== SPP1 Secreted phosphoprotein 1, Felis catus [A0A2I2UVQ2] ==

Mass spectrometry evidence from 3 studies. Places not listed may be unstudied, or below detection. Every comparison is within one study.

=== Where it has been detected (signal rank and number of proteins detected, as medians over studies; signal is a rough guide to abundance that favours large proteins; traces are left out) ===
- urine: rank 82 of 200 (1 study)
- blood serum: rank 320 of 1600 (1 study)
- renal medulla: rank 1100 of 2400 (1 study)